Cyclic AMP-responsive element-binding protein 5 (Creb5) in Mus musculus

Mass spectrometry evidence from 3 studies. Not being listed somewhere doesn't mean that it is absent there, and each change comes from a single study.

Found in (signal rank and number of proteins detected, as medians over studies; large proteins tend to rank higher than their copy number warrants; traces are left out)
  gonadal white adipocytes — rank 4800 of 7600 (1 study)

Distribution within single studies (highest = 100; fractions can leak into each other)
  fractions of neural stem cells: nucleus 100, whole 63, cytosol 37

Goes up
  Kdm5b knockout pool vs wild type, in immortalized adult-derived mouse microglial (IMG) cells: 1.6× (n=3)
  LPS (24 h) vs untreated, in wild type cells, in immortalized adult-derived mouse microglial (IMG) cells: 2.3× (n=3)
  LPS (24 h) vs untreated, in Kdm5b knockout cells, in immortalized adult-derived mouse microglial (IMG) cells: 2.6× (n=3)

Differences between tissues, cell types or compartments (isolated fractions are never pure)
  nucleus vs whole cell input, in mouse neural stem cells: 1.6× higher (n=4)
  nucleus vs cytosol, in mouse neural stem cells: 2.7× higher (n=4)